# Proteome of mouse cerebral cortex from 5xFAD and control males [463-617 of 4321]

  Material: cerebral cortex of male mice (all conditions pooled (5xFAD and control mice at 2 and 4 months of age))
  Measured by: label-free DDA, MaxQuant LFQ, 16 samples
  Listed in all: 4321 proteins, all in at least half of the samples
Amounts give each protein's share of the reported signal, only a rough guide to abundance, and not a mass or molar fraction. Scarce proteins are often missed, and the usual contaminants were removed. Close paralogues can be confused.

  Alpha-centractin (Actr1a) | 0.039%
  Polyadenylate-binding protein 1 (Pabpc1) | 0.039%
  Synaptopodin (Synpo) | 0.039%
  AP-3 complex subunit beta-2 (Ap3b2) | 0.038%
  Gap junction alpha-1 protein (Gja1) | 0.038%
  T-complex protein 1 subunit eta (Cct7) | 0.038%
  Ras-related protein Rap-1A (Rap1a) | 0.038%
  Succinate dehydrogenase [ubiquinone] iron-sulfur subunit, mitochondrial (Sdhb) | 0.038%
  Phosphoglucomutase-1 (Pgm1) | 0.038%
  Prolow-density lipoprotein receptor-related protein 1 (Lrp1) | 0.038%
  AP-3 complex subunit delta-1 (Ap3d1) | 0.038%
  Annexin (Anxa6) | 0.038%
  Talin-2 (Tln2) | 0.038%
  Sodium-driven chloride bicarbonate exchanger (Slc4a10) | 0.038%
  Leucine-rich glioma-inactivated protein 1 (Lgi1) | 0.038%
  Calbindin (Calb1) | 0.038%
  Neurobeachin (Nbea) | 0.038%
  Alanine--tRNA ligase, cytoplasmic (Aars1) | 0.037%
  ERC protein 2 (Erc2) | 0.037%
  Large ribosomal subunit protein uL3 (Rpl3) | 0.037%
  Guanine nucleotide-binding protein G(I)/G(S)/G(O) subunit gamma-2 (Gng2) | 0.037%
  Small ribosomal subunit protein eS4 (Rps4x) | 0.037%
  Microtubule-associated protein (Map4) | 0.037%
  Basigin (Bsg) | 0.037%
  IQ motif and SEC7 domain-containing protein 1 (Iqsec1) | 0.037%
  Large ribosomal subunit protein eL6 (Rpl6) | 0.037%
  Heterogeneous nuclear ribonucleoprotein D0 (Hnrnpd) | 0.037%
  Poly(rC)-binding protein 2 (Pcbp2) | 0.037%
  AP-1 complex subunit beta-1 (Ap1b1) | 0.037%
  Coronin-1C (Coro1c) | 0.037%
  Phosphatidylinositol transfer protein alpha isoform (Pitpna) | 0.036%
  Probable ATP-dependent RNA helicase DDX5 (Ddx5) | 0.036%
  Ankyrin 3, epithelial (Ank3) | 0.036%
  calcium/calmodulin-dependent protein kinase (Camk2d) | 0.036%
  Small ribosomal subunit protein uS9 (Rps16) | 0.036%
  Ketimine reductase mu-crystallin (Crym) | 0.036%
  ATP synthase F(0) complex subunit g, mitochondrial (Atp5mg) | 0.036%
  Acyl-CoA-binding protein (Dbi) | 0.036%
  Myelin-associated glycoprotein (Mag) | 0.035%
  cGMP-dependent 3',5'-cyclic phosphodiesterase (Pde2a) | 0.035%
  Ubiquitin thioesterase OTUB1 (Otub1) | 0.035%
  Thioredoxin-dependent peroxide reductase, mitochondrial (Prdx3) | 0.035%
  Cell adhesion molecule 2 (Cadm2) | 0.035%
  Ubiquitin-conjugating enzyme E2 N (Ube2n) | 0.035%
  Histone H1.0 (H1-0) | 0.035%
  Alpha-1-antitrypsin 1-1 (Serpina1a) | 0.035%
  Rho GTPase-activating protein 26 (Arhgap26) | 0.034%
  Rho-related GTP-binding protein RhoB (Rhob) | 0.034%
  ATP synthase F(1) complex subunit delta, mitochondrial (Atp5f1d) | 0.034%
  Lymphocyte antigen 6H (Ly6h) | 0.034%
  Neurexin-1 (Nrxn1) | 0.034%
  Protein kinase C epsilon type (Prkce) | 0.034%
  Vimentin (Vim) | 0.034%
  Glycerol-3-phosphate dehydrogenase 1-like protein (Gpd1l) | 0.034%
  Metabotropic glutamate receptor 3 (Grm3) | 0.034%
  Microtubule-associated protein RP/EB family member 2 (Mapre2) | 0.034%
  Catenin delta-2 (Ctnnd2) | 0.033%
  Isoaspartyl peptidase/L-asparaginase (Asrgl1) | 0.033%
  Spectrin beta chain, erythrocytic (Sptb) | 0.033%
  Large ribosomal subunit protein uL18 (Rpl5) | 0.033%
  Cytoplasmic dynein 1 light intermediate chain 1 (Dync1li1) | 0.033%
  Cytochrome b-c1 complex subunit 6, mitochondrial (Uqcrh) | 0.033%
  Copine-6 (Cpne6) | 0.033%
  S-phase kinase-associated protein 1 (Skp1) | 0.033%
  Trifunctional enzyme subunit alpha, mitochondrial (Hadha) | 0.033%
  Translationally-controlled tumor protein (Tpt1) | 0.033%
  Phosphatidylinositol 4-kinase alpha (Pi4ka) | 0.033%
  Beta-actin-like protein 2 (Actbl2) | 0.033%
  Mitochondrial proton/calcium exchanger protein (Letm1) | 0.032%
  Complexin-1 (Cplx1) | 0.032%
  Liprin-alpha-3 (Ppfia3) | 0.032%
  Transaldolase (Taldo1) | 0.032%
  Amyloid-beta precursor protein (App) | 0.032%
  Ryanodine receptor 2 (Ryr2) | 0.032%
  Caskin-1 (Caskin1) | 0.032%
  Serine/threonine-protein phosphatase 2A 55 kDa regulatory subunit B alpha isoform (Ppp2r2a) | 0.032%
  Alpha-soluble NSF attachment protein (Napa) | 0.032%
  Electron transfer flavoprotein subunit alpha, mitochondrial (Etfa) | 0.032%
  26S proteasome non-ATPase regulatory subunit 2 (Psmd2) | 0.032%
  Protein-L-isoaspartate(D-aspartate) O-methyltransferase (Pcmt1) | 0.032%
  Secretory carrier-associated membrane protein 1 (Scamp1) | 0.032%
  Aldo-keto reductase family 1 member B1 (Akr1b1) | 0.031%
  Dynamin-3 (Dnm3) | 0.031%
  Annexin A5 (Anxa5) | 0.031%
  MICOS complex subunit Mic25 (Chchd6) | 0.031%
  CLIP-associating protein 2 (Clasp2) | 0.031%
  Cytochrome b-c1 complex subunit 8 (Uqcrq) | 0.031%
  NADH dehydrogenase [ubiquinone] 1 alpha subcomplex subunit 2 (Ndufa2) | 0.031%
  Disintegrin and metalloproteinase domain-containing protein 22 (Adam22) | 0.031%
  V-type proton ATPase subunit F (Atp6v1f) | 0.031%
  Atlastin-1 (Atl1) | 0.03%
  Acidic leucine-rich nuclear phosphoprotein 32 family member A (Anp32a) | 0.03%
  Tropomyosin alpha-1 chain (Tpm1) | 0.03%
  Large ribosomal subunit protein P2 (Rplp2) | 0.03%
  Gephyrin (Gphn) | 0.03%
  Ras-related protein Ral-A (Rala) | 0.03%
  Aldo-keto reductase family 1 member A1 (Akr1a1) | 0.03%
  Flotillin-1 (Flot1) | 0.03%
  Long-chain-fatty-acid--CoA ligase 6 (Acsl6) | 0.03%
  Ankyrin repeat and sterile alpha motif domain containing 1B (Anks1b) | 0.03%
  Ras-related protein Rab-7a (Rab7a) | 0.03%
  F-box only protein 41 (Fbxo41) | 0.03%
  Large ribosomal subunit protein uL30 (Rpl7) | 0.03%
  Large ribosomal subunit protein uL4 (Rpl4) | 0.03%
  Long-chain specific acyl-CoA dehydrogenase, mitochondrial (Acadl) | 0.03%
  Disks large homolog 3 (Dlg3) | 0.03%
  ATP-dependent RNA helicase A (Dhx9) | 0.03%
  NSFL1 cofactor p47 (Nsfl1c) | 0.03%
  Spliceosome RNA helicase Ddx39b (Ddx39b) | 0.029%
  Serine/threonine-protein phosphatase 5 (Ppp5c) | 0.029%
  Dematin (Dmtn) | 0.029%
  Protein disulfide-isomerase (P4hb) | 0.029%
  ATP-dependent RNA helicase DDX1 (Ddx1) | 0.029%
  Actin-related protein 2/3 complex subunit 3 (Arpc3) | 0.029%
  Vesicular inhibitory amino acid transporter (Slc32a1) | 0.029%
  Synaptogyrin-3 (Syngr3) | 0.029%
  Tripartite motif-containing protein 2 (Trim2) | 0.029%
  Metabotropic glycine receptor (Gpr158) | 0.029%
  Methylglutaconyl-CoA hydratase, mitochondrial (Auh) | 0.029%
  D-beta-hydroxybutyrate dehydrogenase, mitochondrial (Bdh1) | 0.029%
  Actin-binding protein WASF1 (Wasf1) | 0.029%
  Heterogeneous nuclear ribonucleoproteins C1/C2 (Hnrnpc) | 0.029%
  Calcium/calmodulin-dependent protein kinase type II subunit gamma (Camk2g) | 0.029%
  Leukocyte surface antigen CD47 (Cd47) | 0.029%
  Glutamate decarboxylase 2 (Gad2) | 0.029%
  Small ribosomal subunit protein eS6 (Rps6) | 0.029%
  Large ribosomal subunit protein eL8 (Rpl7a) | 0.028%
  MICOS complex subunit Mic19 (Chchd3) | 0.028%
  Tripeptidyl-peptidase 2 (Tpp2) | 0.028%
  Vesicle-associated membrane protein-associated protein B (Vapb) | 0.028%
  Dihydropteridine reductase (Qdpr) | 0.028%
  Small ribosomal subunit protein uS5 (Rps2) | 0.028%
  Cysteine-rich protein 2 (Crip2) | 0.028%
  Chronophin (Pdxp) | 0.028%
  Cytochrome c oxidase subunit 7A2, mitochondrial (Cox7a2) | 0.028%
  Voltage-dependent calcium channel subunit alpha-2/delta-1 (Cacna2d1) | 0.028%
  DNA damage-binding protein 1 (Ddb1) | 0.028%
  Neural cell adhesion molecule 2 (Ncam2) | 0.028%
  CD166 antigen (Alcam) | 0.028%
  ATP synthase F(0) complex subunit C1, mitochondrial (Atp5mc1/Atp5mc3/Atp5mc2) | 0.028%
  Guanine nucleotide-binding protein subunit beta-5 (Gnb5) | 0.028%
  Protein RUFY3 (Rufy3) | 0.028%
  Neural cell adhesion molecule L1 (L1cam) | 0.028%
  Eukaryotic translation initiation factor 5A-1 (Eif5a) | 0.028%
  Monoglyceride lipase (Mgll) | 0.028%
  NADH dehydrogenase [ubiquinone] iron-sulfur protein 6, mitochondrial (Ndufs6) | 0.028%
  Mitochondrial carrier homolog 2 (Mtch2) | 0.028%
  Neurabin-2 (Ppp1r9b) | 0.028%
  SH3-containing GRB2-like protein 3-interacting protein 1 (Sgip1) | 0.028%
  Phosphoserine aminotransferase (Psat1) | 0.028%
  Parathymosin (Ptms) | 0.027%
  Kinesin-like protein KIF21A (Kif21a) | 0.027%
  Isocitrate dehydrogenase [NADP], mitochondrial (Idh2) | 0.027%
  Methylmalonate-semialdehyde/malonate-semialdehyde dehydrogenase [acylating], mitochondrial (Aldh6a1) | 0.027%
  Glutamate receptor ionotropic, NMDA 1 (Grin1) | 0.027%